== Cer 18:0;O/23:0 ==

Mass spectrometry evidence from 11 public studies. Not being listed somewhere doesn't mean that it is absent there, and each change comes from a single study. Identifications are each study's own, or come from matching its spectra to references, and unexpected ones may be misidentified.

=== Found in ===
* liver (Mus musculus) — 3 studies
* blood plasma (Mus musculus) — 2 studies
* subcutaneous adipose tissue (Homo sapiens) — 1 study
* visceral adipose tissue (Homo sapiens) — 1 study
* blood plasma (Homo sapiens) — 1 study
* aortic valve (Homo sapiens) — 1 study
* bone marrow-derived macrophages (Mus musculus) — 1 study

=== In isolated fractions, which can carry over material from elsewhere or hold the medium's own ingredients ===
* kidney cortex, mitochondria (Rattus norvegicus) — 1 study

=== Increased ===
* fibrotic vs mildly diseased section [tricuspid aortic valve tissue from female patients with fibro-calcific aortic valve disease]: 6.7x (n=6)
* calcific vs mildly diseased section [tricuspid aortic valve tissue from female patients with fibro-calcific aortic valve disease]: 11x (n=6)
* calcific vs mildly diseased section [tricuspid aortic valve tissue from male patients with fibro-calcific aortic valve disease]: 3.6x (n=8)
* calcific vs mildly diseased section [bicuspid aortic valve tissue from female patients with fibro-calcific aortic valve disease]: 6.6x (n=4)
* calcific vs mildly diseased section [bicuspid aortic valve tissue from male patients with fibro-calcific aortic valve disease]: 11x (n=4)
* serine/glycine-depleted diet vs control diet, in wild-type mice [blood plasma of adult male C57BL/6J mice]: 2.7x (n=5)
* streptozotocin-induced diabetes (16 weeks) vs non-diabetic vehicle [blood plasma of adult male FVB/NJ mice]: 2.1x (n=6)
* serine/glycine-free vs control low fat diet, both with vehicle [liver of adult male C57BL/6J mice]: 3.2x (n=10)
* high fat diet vs low fat diet, both with vehicle [liver of adult male C57BL/6J mice]: 1.9x (n=10)
* serine/glycine-free vs complete high fat diet, both with vehicle [paw skin of adult male C57BL/6J mice]: 1.7x (n=12)

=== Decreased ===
* myriocin vs no myriocin, both on cis unsaturated fat high-fat diet [blood plasma of Ldlr-/- mice fed a high-fat diet]: 3x (n=9)
* myriocin vs no myriocin, both on trans unsaturated fat high-fat diet [blood plasma of Ldlr-/- mice fed a high-fat diet]: 3.6x (n=10)
* LPS plus IFNγ vs untreated [bone marrow-derived macrophages from mice]: 2.4x (n=4)
* serine supplemented diet vs control diet [liver of 14-week-old male BKS-db/db mice]: 2.1x (n=8)
* myriocin vs no myriocin, both on cis unsaturated high-fat diet [liver of Ldlr-/- mice fed a high-fat diet]: 2.9x (n=9)
* myriocin vs no myriocin, both on trans unsaturated high-fat diet [liver of Ldlr-/- mice fed a high-fat diet]: 5.1x (n=9)